**SH3BGRL3 SH3 domain-binding glutamic acid-rich-like protein in Chlorocebus sabaeus [A0A0D9S850]**

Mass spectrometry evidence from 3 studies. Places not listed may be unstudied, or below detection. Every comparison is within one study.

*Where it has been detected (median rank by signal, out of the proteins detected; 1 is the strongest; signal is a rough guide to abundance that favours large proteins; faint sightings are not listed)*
- COS-7 cells | rank 1500 of 7900 (1 study)
- Vero E6 cells (Chlorocebus sabaeus with Severe acute respiratory syndrome coronavirus 2) | rank 1900 of 4300 (2 studies, 840 to 2900)
- Vero E6 cells | rank 1800 of 4000 (1 study)